== Sus scrofa Kinesin family member 1B (KIF1B) [A0A287B667] ==

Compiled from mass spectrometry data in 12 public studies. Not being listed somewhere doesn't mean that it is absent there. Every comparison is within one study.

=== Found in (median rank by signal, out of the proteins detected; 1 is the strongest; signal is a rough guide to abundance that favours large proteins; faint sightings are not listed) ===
* stomach pylorus — rank 870 of 3000 (1 study)
* skeletal muscle — rank 1000 of 3000 (1 study)
* pancreatic ductal organoids — rank 1900 of 8300 (1 study)
* lung — rank 2500 of 6100 (1 study)
* heart left ventricle — rank 1900 of 3500 (1 study)
* cecum — rank 2200 of 3500 (1 study)
* jejunum — rank 2200 of 3500 (1 study)
* granulosa cells — rank 2700 of 4300 (1 study)
* longissimus dorsi muscle — rank 3100 of 5100 (1 study)
* liver — rank 3300 of 5600 (1 study)
* right atrium — rank 3300 of 5200 (1 study)
* right ventricle — rank 3400 of 5000 (1 study)
* left ventricle — rank 3400 of 5000 (1 study)
* left atrium — rank 3500 of 5200 (1 study)
* pancreas — rank 3900 of 6500 (2 studies, 3100 to 4700)
* anterior pituitary cells — rank 4400 of 6400 (1 study)

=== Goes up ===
* longissimus dorsi muscle of small-body Lijiang pigs; 6 months vs 0 months old, small-body Lijiang pigs: 1.5× (n=3)